## Chlorocebus sabaeus EIF2B5 Eukaryotic translation initiation factor 2B subunit epsilon

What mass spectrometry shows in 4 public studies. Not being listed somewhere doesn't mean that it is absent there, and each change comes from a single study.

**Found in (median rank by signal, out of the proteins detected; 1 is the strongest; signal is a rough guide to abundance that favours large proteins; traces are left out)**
COS-7 cells	rank 2200 of 7900 (1 study)
Vero E6 cells (Chlorocebus sabaeus with Severe acute respiratory syndrome coronavirus 2)	rank 2000 of 4400 (3 studies, 2000 to 3200)
Vero E6 cells	rank 2300 of 5100 (2 studies, 1500 to 3200)